C2 calcium-dependent domain-containing protein 4C (C2cd4c), Mus musculus

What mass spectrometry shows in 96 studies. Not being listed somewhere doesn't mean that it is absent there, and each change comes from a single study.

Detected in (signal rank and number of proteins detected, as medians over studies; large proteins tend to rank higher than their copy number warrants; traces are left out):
- hypothalamus  no. 1500 of 6000 (7 studies, 1100 to 2700)
- frontal cortex  no. 2100 of 5400 (2 studies, 2000 to 2200)
- cultured hippocampal neurons  no. 2100 of 4400 (1 study)
- cerebral cortex  no. 2600 of 6500 (10 studies, middle half 2100 to 3200)
- primary neurons  no. 3100 of 9200 (1 study)
- forebrain excitatory neurons  no. 2300 of 4700 (1 study)
- cortex  no. 2500 of 5400 (2 studies, 2400 to 2700)
- dentate gyrus  no. 2400 of 4700 (1 study)
- striatum  no. 2600 of 5700 (7 studies, 1400 to 3800)
- olfactory bulb  no. 2500 of 5200 (2 studies, 1800 to 3300)
- hippocampus  no. 2800 of 5500 (21 studies, middle half 2500 to 3500)
- brain  no. 3100 of 6000 (27 studies, middle half 2300 to 3200)
- prefrontal cortex  no. 3100 of 5600 (4 studies, 2200 to 3500)
- hippocampal neurons  no. 3600 of 7300 (2 studies, 3400 to 3800)
- Paneth cells (Mus musculus with Salmonella enterica)  no. 3000 of 4600 (1 study)
- midbrain  no. 3100 of 5100 (1 study)
- thalamus  no. 4200 of 8800 (1 study)
- large intestine  no. 3900 of 7300 (1 study)
- nucleus accumbens  no. 3400 of 5400 (1 study)
- pancreatic islets  no. 4600 of 8400 (3 studies, 3300 to 5500)
- retina  no. 4400 of 7300 (1 study)
- MIN6 cells  no. 4900 of 8300 (1 study)
- cerebellum  no. 4200 of 6000 (1 study)
- cortical neurons  no. 4800 of 7700 (2 studies, 4600 to 5000)
- liver  no. 5600 of 11000 (1 study)
- testis  no. 6000 of 9600 (2 studies, 5900 to 6000)
- kidney  no. 6900 of 11000 (1 study)

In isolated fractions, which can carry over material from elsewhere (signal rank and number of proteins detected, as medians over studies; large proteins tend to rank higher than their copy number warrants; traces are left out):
- cerebral cortex, synaptosomes  no. 1900 of 8100 (1 study)

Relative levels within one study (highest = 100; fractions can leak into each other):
- cerebral cortex 100, hippocampus 56, cerebellum 45
- brain 100, liver 65, kidney 39
- brain 100, large intestine 28
- frontal cortex 100, striatum 89, hippocampus 65, septum 56, down to cerebellum 11

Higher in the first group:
- myelin purified from brains of mice; Fa2h knockout vs wild type, at 13 months of age: 1.5× (n=3)

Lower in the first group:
- cortex and hippocampus of mouse brain; Lamp2a knockout vs wild type: 1.6× (n=3)
- pancreatic islets of female mice; beta-cell Vps41 knockout vs floxed control: 3× (n=3)

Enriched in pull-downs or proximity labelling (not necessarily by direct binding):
- streptavidin pull-downs from brainstem of adult mice; TH-Cre;Rosa26-TurboID biotinylated-protein pull-down vs wild-type without TurboID: 24× (n=3)

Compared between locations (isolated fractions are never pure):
- Mus musculus; cerebellum vs frontal cortex: 8.2× lower (n=8)
- Mus musculus; dorsal spinal cord vs dorsal root ganglia: quantified only in Spinal cord (n=6)
- Mus musculus; hippocampus vs cerebral cortex: 2× lower (n=16)
- Mus musculus; kidney vs brain: 2.6× lower (n=2)

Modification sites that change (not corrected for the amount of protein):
- S175 phosphorylation (Q5HZI2): ULK1/ULK2 double knockout mouse embryonic fibroblasts; HBSS starvation (1 h) vs fed DMEM, in ULK1-re-expressing cells: 2.9× lower (n=5)
- S203 phosphorylation (Q5HZI2): cultured hippocampal neurons from mouse embryos (DIV21); high KCl (56 mM, 5 min) vs low KCl (5.6 mM, 5 min): 1.7× lower (n=4)